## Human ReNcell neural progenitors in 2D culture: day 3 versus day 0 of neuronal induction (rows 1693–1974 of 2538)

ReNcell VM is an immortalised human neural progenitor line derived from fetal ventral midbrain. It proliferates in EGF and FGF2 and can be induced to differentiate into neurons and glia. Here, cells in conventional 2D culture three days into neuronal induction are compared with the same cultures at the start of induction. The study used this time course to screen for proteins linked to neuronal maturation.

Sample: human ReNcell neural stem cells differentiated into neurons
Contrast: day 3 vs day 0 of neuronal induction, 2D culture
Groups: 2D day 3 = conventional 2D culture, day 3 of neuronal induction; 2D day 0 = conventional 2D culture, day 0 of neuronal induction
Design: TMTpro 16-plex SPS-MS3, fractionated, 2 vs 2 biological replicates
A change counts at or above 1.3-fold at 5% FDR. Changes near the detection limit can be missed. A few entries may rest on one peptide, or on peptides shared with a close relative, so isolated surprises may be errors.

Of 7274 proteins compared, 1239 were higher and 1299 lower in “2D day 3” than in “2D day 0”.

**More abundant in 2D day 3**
Symbol,Protein name,Fold change,Same direction in
GLUD1,"Glutamate dehydrogenase 1, mitochondrial",1.6-fold,2/2
USP54,Ubiquitin carboxyl-terminal hydrolase 54,1.6-fold,2/2
SHFL,Shiftless antiviral inhibitor of ribosomal frameshifting protein,1.6-fold,2/2
PNPLA8,Calcium-independent phospholipase A2-gamma,1.6-fold,2/2
DOCK1,Dedicator of cytokinesis protein 1,1.6-fold,2/2
KYAT3,Kynurenine--oxoglutarate transaminase 3,1.6-fold,2/2
SEPTIN11,Septin-11,1.6-fold,2/2
GPRC5B,G-protein coupled receptor family C group 5 member B,1.6-fold,2/2
UBTD1,Ubiquitin domain-containing protein 1,1.6-fold,2/2
RALB,Ras-related protein Ral-B,1.6-fold,2/2
ENTPD5,Nucleoside diphosphate phosphatase ENTPD5,1.6-fold,2/2
ZNF358,Zinc finger protein 358,1.6-fold,2/2
FIG4,Polyphosphoinositide phosphatase,1.6-fold,2/2
DMAC2L,"ATP synthase subunit s, mitochondrial",1.6-fold,2/2
LGALS3BP,Galectin-3-binding protein,1.6-fold,2/2
FUT8,"Alpha-(1,6)-fucosyltransferase",1.6-fold,2/2
GSTT2B,Glutathione S-transferase theta-2B,1.6-fold,2/2
ACAA1,"3-ketoacyl-CoA thiolase, peroxisomal",1.6-fold,2/2
PHAF1,Phagosome assembly factor 1,1.6-fold,2/2
GGT7,Glutathione hydrolase 7,1.6-fold,2/2
SGPL1,Sphingosine-1-phosphate lyase 1,1.6-fold,2/2
THTPA,Thiamine-triphosphatase,1.6-fold,2/2
PCDH18,Protocadherin-18,1.6-fold,2/2
ARHGEF40,Rho guanine nucleotide exchange factor 40,1.6-fold,2/2
HSPB1,Heat shock protein beta-1,1.6-fold,2/2
PRUNE1,Exopolyphosphatase PRUNE1,1.6-fold,2/2
CYBC1,Cytochrome b-245 chaperone 1,1.6-fold,2/2
ACTMAP,Actin maturation protease,1.6-fold,2/2
PON2,Serum paraoxonase/arylesterase 2,1.6-fold,2/2
ACADVL,"Very long-chain specific acyl-CoA dehydrogenase, mitochondrial",1.6-fold,2/2
CAB39L,Calcium-binding protein 39-like,1.6-fold,2/2
IFT70B,Intraflagellar transport protein 70B,1.6-fold,2/2
CECR2,Chromatin remodeling regulator CECR2,1.6-fold,2/2
NPC1,NPC intracellular cholesterol transporter 1,1.6-fold,2/2
CD99L2,CD99 antigen-like protein 2,1.6-fold,2/2
FBXW9,F-box/WD repeat-containing protein 9,1.6-fold,2/2
RBSN,Rabenosyn-5,1.6-fold,2/2
OPLAH,5-oxoprolinase,1.6-fold,2/2
SPTAN1,"Spectrin alpha chain, non-erythrocytic 1",1.6-fold,2/2
CNP,"2',3'-cyclic-nucleotide 3'-phosphodiesterase",1.6-fold,2/2
LAMP2,Lysosome-associated membrane glycoprotein 2,1.6-fold,2/2
WDR13,WD repeat-containing protein 13,1.6-fold,2/2
HECW2,E3 ubiquitin-protein ligase HECW2,1.6-fold,2/2
USP40,Ubiquitin carboxyl-terminal hydrolase 40,1.6-fold,2/2
WDR91,WD repeat-containing protein 91,1.6-fold,2/2
SUCO,SUN domain-containing ossification factor,1.6-fold,2/2
TSC22D1,TSC22 domain family protein 1,1.6-fold,2/2
ZKSCAN1,Zinc finger protein with KRAB and SCAN domains 1,1.6-fold,2/2
ZFYVE1,Zinc finger FYVE domain-containing protein 1,1.6-fold,2/2
WIPF2,WAS/WASL-interacting protein family member 2,1.6-fold,2/2
COL4A6,Collagen alpha-6(IV) chain,1.6-fold,2/2
MMUT,"Methylmalonyl-CoA mutase, mitochondrial",1.6-fold,2/2
CUL9,Cullin-9,1.6-fold,2/2
TMEM132A,Transmembrane protein 132A,1.6-fold,2/2
TTC28,Tetratricopeptide repeat protein 28,1.6-fold,2/2
CRTC1,CREB-regulated transcription coactivator 1,1.6-fold,2/2
MAPKBP1,Mitogen-activated protein kinase-binding protein 1,1.6-fold,2/2
TCTN2,Tectonic-2,1.6-fold,2/2
NEK1,Serine/threonine-protein kinase Nek1,1.6-fold,2/2
LNPK,Endoplasmic reticulum junction formation protein lunapark,1.6-fold,2/2
PTMS,Parathymosin,1.6-fold,2/2
PLEC,Plectin,1.6-fold,2/2
VAT1,Synaptic vesicle membrane protein VAT-1 homolog,1.6-fold,2/2
RAB39B,Ras-related protein Rab-39B,1.6-fold,2/2
CBFA2T2,Protein CBFA2T2,1.6-fold,2/2
OAS3,2'-5'-oligoadenylate synthase 3,1.6-fold,2/2
DLGAP4,Disks large-associated protein 4,1.6-fold,2/2
KLHL5,Kelch-like protein 5,1.6-fold,2/2
RHOT1,Mitochondrial Rho GTPase 1,1.6-fold,2/2
ATP1A2,Sodium/potassium-transporting ATPase subunit alpha-2,1.6-fold,2/2
GNG11,Guanine nucleotide-binding protein G(I)/G(S)/G(O) subunit gamma-11,1.6-fold,2/2
PRSS23,Serine protease 23,1.6-fold,2/2
CDK17,Cyclin-dependent kinase 17,1.6-fold,2/2
RFX3,Transcription factor RFX3,1.6-fold,2/2
PARD6B,Partitioning defective 6 homolog beta,1.5-fold,2/2
GNG12,Guanine nucleotide-binding protein G(I)/G(S)/G(O) subunit gamma-12,1.5-fold,2/2
PARP9,Protein mono-ADP-ribosyltransferase PARP9,1.5-fold,2/2
CTNND1,Catenin delta-1,1.5-fold,2/2
AIDA,"Axin interactor, dorsalization-associated protein",1.5-fold,2/2
GPR89B,Golgi pH regulator B,1.5-fold,2/2
PPT1,Palmitoyl-protein thioesterase 1,1.5-fold,2/2
IFT52,Intraflagellar transport protein 52 homolog,1.5-fold,2/2
FER,Tyrosine-protein kinase Fer,1.5-fold,2/2
NAPB,Beta-soluble NSF attachment protein,1.5-fold,2/2
CFAP410,Cilia- and flagella-associated protein 410,1.5-fold,2/2
ASIC1,Acid-sensing ion channel 1,1.5-fold,2/2
ITGB5,Integrin beta-5,1.5-fold,2/2
PIP4P1,"Type 1 phosphatidylinositol 4,5-bisphosphate 4-phosphatase",1.5-fold,2/2
COL10A1,Collagen alpha-1(X) chain,1.5-fold,2/2
GBA1,Lysosomal acid glucosylceramidase,1.5-fold,2/2
LRRC1,Leucine-rich repeat-containing protein 1,1.5-fold,2/2
PDZD11,PDZ domain-containing protein 11,1.5-fold,2/2
PHACTR4,Phosphatase and actin regulator 4,1.5-fold,2/2
TRAK1,Trafficking kinesin-binding protein 1,1.5-fold,2/2
ARHGEF11,Rho guanine nucleotide exchange factor 11,1.5-fold,2/2
DBT,"Lipoamide acyltransferase component of branched-chain alpha-keto acid dehydrogenase complex, mitochondrial",1.5-fold,2/2
ZFYVE26,Zinc finger FYVE domain-containing protein 26,1.5-fold,2/2
CLCN3,H(+)/Cl(-) exchange transporter 3,1.5-fold,2/2
ACAD8,"Isobutyryl-CoA dehydrogenase, mitochondrial",1.5-fold,2/2
DHRS7B,Dehydrogenase/reductase SDR family member 7B,1.5-fold,2/2
ZSCAN26,Zinc finger and SCAN domain-containing protein 26,1.5-fold,2/2
NAT14,Probable N-acetyltransferase 14,1.5-fold,2/2
AMPH,Amphiphysin,1.5-fold,2/2
CAVIN1,Caveolae-associated protein 1,1.5-fold,2/2
MYH10,Myosin-10,1.5-fold,2/2
ACOT1,Acyl-coenzyme A thioesterase 1,1.5-fold,2/2
RHPN2,Rhophilin-2,1.5-fold,2/2
IQSEC1,IQ motif and SEC7 domain-containing protein 1,1.5-fold,2/2
MAP2K2,Dual specificity mitogen-activated protein kinase kinase 2,1.5-fold,2/2
EXOC4,Exocyst complex component 4,1.5-fold,2/2
PLCB1,"1-phosphatidylinositol 4,5-bisphosphate phosphodiesterase beta-1",1.5-fold,2/2
SH3BP5L,SH3 domain-binding protein 5-like,1.5-fold,2/2
MCCC1,"Methylcrotonoyl-CoA carboxylase subunit alpha, mitochondrial",1.5-fold,2/2
GALK1,Galactokinase,1.5-fold,2/2
TLN2,Talin-2,1.5-fold,2/2
PLXNB2,Plexin-B2,1.5-fold,2/2
GSTZ1,Maleylacetoacetate isomerase,1.5-fold,2/2
LMCD1,LIM and cysteine-rich domains protein 1,1.5-fold,2/2
ARHGEF12,Rho guanine nucleotide exchange factor 12,1.5-fold,2/2
WASHC3,WASH complex subunit 3,1.5-fold,2/2
NUB1,NEDD8 ultimate buster 1,1.5-fold,2/2
MTCL3,Microtubule cross-linking factor 3,1.5-fold,2/2
GNA13,Guanine nucleotide-binding protein subunit alpha-13,1.5-fold,2/2
ERLEC1,Endoplasmic reticulum lectin 1,1.5-fold,2/2
POR,NADPH--cytochrome P450 reductase,1.5-fold,2/2
ARHGAP35,Rho GTPase-activating protein 35,1.5-fold,2/2
CRTC3,CREB-regulated transcription coactivator 3,1.5-fold,2/2
GLUL,Glutamine synthetase,1.5-fold,2/2
DECR1,"2,4-dienoyl-CoA reductase [(3E)-enoyl-CoA-producing], mitochondrial",1.5-fold,2/2
TP53BP1,TP53-binding protein 1,1.5-fold,2/2
SYT11,Synaptotagmin-11,1.5-fold,2/2
SULF2,Extracellular sulfatase Sulf-2,1.5-fold,2/2
GDPGP1,GDP-D-glucose phosphorylase 1,1.5-fold,2/2
CNTNAP1,Contactin-associated protein 1,1.5-fold,2/2
SNX24,Sorting nexin-24,1.5-fold,2/2
PRKD1,Serine/threonine-protein kinase D1,1.5-fold,2/2
PITPNM1,Membrane-associated phosphatidylinositol transfer protein 1,1.5-fold,2/2
BCAS3,BCAS3 microtubule associated cell migration factor,1.5-fold,2/2
DGKA,Diacylglycerol kinase alpha,1.5-fold,2/2
HERPUD2,Homocysteine-responsive endoplasmic reticulum-resident ubiquitin-like domain member 2 protein,1.5-fold,2/2
TRIM4,E3 ubiquitin-protein ligase TRIM4,1.5-fold,2/2

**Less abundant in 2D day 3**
Gene,Name,Fold change,Same direction in
N4BP2L2,NEDD4-binding protein 2-like 2,1.5-fold,2/2
SNAPC5,snRNA-activating protein complex subunit 5,1.5-fold,2/2
ZFAND1,AN1-type zinc finger protein 1,1.5-fold,2/2
C2CD2,C2 domain-containing protein 2,1.5-fold,2/2
EXOSC1,Exosome complex component CSL4,1.5-fold,2/2
SMARCAD1,SWI/SNF-related matrix-associated actin-dependent regulator of chromatin subfamily A containing DEAD/H box 1,1.5-fold,2/2
TXNDC8,Thioredoxin domain-containing protein 8,1.5-fold,2/2
NPM1,Nucleophosmin,1.5-fold,2/2
NSMAF,Protein FAN,1.5-fold,2/2
CSE1L,Exportin-2,1.5-fold,2/2
NUDT15,Nucleotide triphosphate diphosphatase NUDT15,1.5-fold,2/2
AKAP11,A-kinase anchor protein 11,1.5-fold,2/2
GPN3,GPN-loop GTPase 3,1.5-fold,2/2
PHAX,Phosphorylated adapter RNA export protein,1.5-fold,2/2
EIF3B,Eukaryotic translation initiation factor 3 subunit B,1.5-fold,2/2
BICD2,Protein bicaudal D homolog 2,1.5-fold,2/2
ANPEP,Aminopeptidase N,1.5-fold,2/2
PLOD3,Multifunctional procollagen lysine hydroxylase and glycosyltransferase LH3,1.5-fold,2/2
NFU1,"NFU1 iron-sulfur cluster scaffold homolog, mitochondrial",1.5-fold,2/2
UBN1,Ubinuclein-1,1.5-fold,2/2
RRP12,RRP12-like protein,1.5-fold,2/2
CTC1,CST complex subunit CTC1,1.5-fold,2/2
IBTK,Inhibitor of Bruton tyrosine kinase,1.5-fold,2/2
EIF3M,Eukaryotic translation initiation factor 3 subunit M,1.5-fold,2/2
RSBN1L,Lysine-specific demethylase RSBN1L,1.5-fold,2/2
PCID2,PCI domain-containing protein 2,1.5-fold,2/2
PLS3,Plastin-3,1.5-fold,2/2
ICE1,Little elongation complex subunit 1,1.5-fold,2/2
UTP11,Probable U3 small nucleolar RNA-associated protein 11,1.5-fold,2/2
RPUSD2,Pseudouridylate synthase RPUSD2,1.5-fold,2/2
ATG101,Autophagy-related protein 101,1.5-fold,2/2
GFM1,"Elongation factor G, mitochondrial",1.5-fold,2/2
NCOR2,Nuclear receptor corepressor 2,1.5-fold,2/2
DHCR24,Delta(24)-sterol reductase,1.5-fold,2/2
LSG1,Large subunit GTPase 1 homolog,1.5-fold,2/2
TPT1,Translationally-controlled tumor protein,1.5-fold,2/2
SETD7,Histone-lysine N-methyltransferase SETD7,1.5-fold,2/2
CCT4,T-complex protein 1 subunit delta,1.5-fold,2/2
EIF4E2,Eukaryotic translation initiation factor 4E type 2,1.5-fold,2/2
UIMC1,BRCA1-A complex subunit RAP80,1.5-fold,2/2
FOXK2,Forkhead box protein K2,1.5-fold,2/2
BMS1,Ribosome biogenesis protein BMS1 homolog,1.5-fold,2/2
ATL2,Atlastin-2,1.5-fold,2/2
GTF2B,Transcription initiation factor IIB,1.5-fold,2/2
RPUSD4,"Pseudouridylate synthase RPUSD4, mitochondrial",1.5-fold,2/2
PLRG1,Pleiotropic regulator 1,1.5-fold,2/2
STEEP1,STING ER exit protein,1.5-fold,2/2
FAM136A,Protein FAM136A,1.5-fold,2/2
ZC3HAV1,Zinc finger CCCH-type antiviral protein 1,1.5-fold,2/2
GTF2A2,Transcription initiation factor IIA subunit 2,1.5-fold,2/2
CTU1,Cytoplasmic tRNA 2-thiolation protein 1,1.5-fold,2/2
KIN,DNA/RNA-binding protein KIN17,1.5-fold,2/2
MRPL19,Large ribosomal subunit protein bL19m,1.5-fold,2/2
TMF1,TATA element modulatory factor,1.5-fold,2/2
NHERF2,Na(+)/H(+) exchange regulatory cofactor NHE-RF2,1.5-fold,2/2
DROSHA,Ribonuclease 3,1.5-fold,2/2
RPL23A,Large ribosomal subunit protein uL23,1.5-fold,2/2
OAT,"Ornithine aminotransferase, mitochondrial",1.5-fold,2/2
DUS2,tRNA-dihydrouridine(20) synthase [NAD(P)+]-like,1.5-fold,2/2
POLR3B,DNA-directed RNA polymerase III subunit RPC2,1.5-fold,2/2
TSKU,Tsukushi,1.5-fold,2/2
TFPT,TCF3 fusion partner,1.5-fold,2/2
IRF2BPL,Probable E3 ubiquitin-protein ligase IRF2BPL,1.5-fold,2/2
SUPT6H,Transcription elongation factor SPT6,1.5-fold,2/2
PRPF18,Pre-mRNA-splicing factor 18,1.5-fold,2/2
GTF2H3,General transcription factor IIH subunit 3,1.5-fold,2/2
TOGARAM1,TOG array regulator of axonemal microtubules protein 1,1.5-fold,2/2
FDFT1,Squalene synthase,1.5-fold,2/2
AAR2,Protein AAR2 homolog,1.5-fold,2/2
OSBPL3,Oxysterol-binding protein-related protein 3,1.5-fold,2/2
SAP30,Histone deacetylase complex subunit SAP30,1.5-fold,2/2
UBL5,Ubiquitin-like protein 5,1.5-fold,2/2
SP100,Nuclear autoantigen Sp-100,1.5-fold,2/2
DDX3X,ATP-dependent RNA helicase DDX3X,1.5-fold,2/2
NAA25,"N-alpha-acetyltransferase 25, NatB auxiliary subunit",1.5-fold,2/2
WDR70,WD repeat-containing protein 70,1.5-fold,2/2
EHD3,EH domain-containing protein 3,1.5-fold,2/2
DDX54,ATP-dependent RNA helicase DDX54,1.5-fold,2/2
CTNNAL1,Alpha-catulin,1.5-fold,2/2
POLR3A,DNA-directed RNA polymerase III subunit RPC1,1.5-fold,2/2
ORC5,Origin recognition complex subunit 5,1.5-fold,2/2
SIPA1L3,Signal-induced proliferation-associated 1-like protein 3,1.5-fold,2/2
GCLM,Glutamate--cysteine ligase regulatory subunit,1.5-fold,2/2
BRPF1,Peregrin,1.5-fold,2/2
FRA10AC1,Protein FRA10AC1,1.5-fold,2/2
HEXIM1,Protein HEXIM1,1.5-fold,2/2
CDK8,Cyclin-dependent kinase 8,1.5-fold,2/2
BOD1,Biorientation of chromosomes in cell division protein 1,1.5-fold,2/2
RNF113A,E3 ubiquitin-protein ligase RNF113A,1.5-fold,2/2
DDI2,Protein DDI1 homolog 2,1.5-fold,2/2
LARP4B,La-related protein 4B,1.5-fold,2/2
STAU1,Double-stranded RNA-binding protein Staufen homolog 1,1.5-fold,2/2
SMNDC1,Survival of motor neuron-related-splicing factor 30,1.5-fold,2/2
CCT7,T-complex protein 1 subunit eta,1.5-fold,2/2
ZNF330,Zinc finger protein 330,1.5-fold,2/2
HLTF,Helicase-like transcription factor,1.5-fold,2/2
KIAA1143,Uncharacterized protein KIAA1143,1.5-fold,2/2
FASN,Fatty acid synthase,1.5-fold,2/2
HSP90AA1,Heat shock protein HSP 90-alpha,1.5-fold,2/2
ITCH,E3 ubiquitin-protein ligase Itchy homolog,1.5-fold,2/2
CHTF8,Chromosome transmission fidelity protein 8 homolog,1.5-fold,2/2
FBXO22,F-box only protein 22,1.5-fold,2/2
ENTR1,Endosome-associated-trafficking regulator 1,1.5-fold,2/2
PALM2AKAP2,PALM2-AKAP2 fusion protein,1.5-fold,2/2
POLR2D,DNA-directed RNA polymerase II subunit RPB4,1.5-fold,2/2
PYROXD1,Pyridine nucleotide-disulfide oxidoreductase domain-containing protein 1,1.5-fold,2/2
AQR,RNA helicase aquarius,1.5-fold,2/2
KTI12,Protein KTI12 homolog,1.5-fold,2/2
HAUS4,HAUS augmin-like complex subunit 4,1.5-fold,2/2
MRRF,"Ribosome-recycling factor, mitochondrial",1.5-fold,2/2
UTP3,Something about silencing protein 10,1.5-fold,2/2
EIF1B,Eukaryotic translation initiation factor 1b,1.5-fold,2/2
KANSL3,KAT8 regulatory NSL complex subunit 3,1.5-fold,2/2
SDE2,Splicing regulator SDE2,1.5-fold,2/2
FAM25G,Protein FAM25G,1.5-fold,2/2
TRAP1,"Heat shock protein 75 kDa, mitochondrial",1.5-fold,2/2
RPS15,Small ribosomal subunit protein uS19,1.5-fold,2/2
WTAP,Pre-mRNA-splicing regulator WTAP,1.5-fold,2/2
HSPA8,Heat shock cognate 71 kDa protein,1.5-fold,2/2
CDKN2A,Cyclin-dependent kinase inhibitor 2A,1.5-fold,2/2
CUSTOS,Protein CUSTOS,1.5-fold,2/2
NVL,Nuclear valosin-containing protein-like,1.5-fold,2/2
SDHB,"Succinate dehydrogenase [ubiquinone] iron-sulfur subunit, mitochondrial",1.5-fold,2/2
HAUS2,HAUS augmin-like complex subunit 2,1.5-fold,2/2
KIAA0586,Protein TALPID3,1.5-fold,2/2
GIGYF2,GRB10-interacting GYF protein 2,1.5-fold,2/2
DGCR8,Microprocessor complex subunit DGCR8,1.5-fold,2/2
KCTD20,BTB/POZ domain-containing protein KCTD20,1.5-fold,2/2
LARP1,La-related protein 1,1.5-fold,2/2
HAUS6,HAUS augmin-like complex subunit 6,1.5-fold,2/2
CCT5,T-complex protein 1 subunit epsilon,1.5-fold,2/2
CDYL,Chromodomain Y-like protein,1.5-fold,2/2
MEA1,Male-enhanced antigen 1,1.5-fold,2/2
PUS1,Pseudouridylate synthase 1 homolog,1.5-fold,2/2
LUZP1,Leucine zipper protein 1,1.5-fold,2/2
TARS1,"Threonine--tRNA ligase 1, cytoplasmic",1.5-fold,2/2
MRPS23,Small ribosomal subunit protein mS23,1.5-fold,2/2
METTL15,12S rRNA N(4)-cytidine methyltransferase METTL15,1.5-fold,2/2
SREK1IP1,Protein SREK1IP1,1.5-fold,2/2
ZCCHC8,Zinc finger CCHC domain-containing protein 8,1.5-fold,2/2
CDK4,Cyclin-dependent kinase 4,1.5-fold,2/2